**Drosophila melanogaster Cht4 Chitinase 4**

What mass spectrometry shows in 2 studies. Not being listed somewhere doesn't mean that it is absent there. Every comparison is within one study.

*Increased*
• dissected guts of adult female Drosophila melanogaster | P. entomophila infection (16 h) vs uninfected | 3.3-fold (n=5)
• whole third instar Drosophila melanogaster larvae | heterozygous dilp1 mutation vs mtDNA mutator alone | 5.8-fold (n=4)
• whole third instar Drosophila melanogaster larvae | heterozygous tim14 mutation vs mtDNA mutator alone | 7.5-fold (n=4)

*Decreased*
• whole third instar Drosophila melanogaster larvae | POLγ exonuclease-deficient mtDNA mutator vs tamas wild-type control | 14-fold (n=4)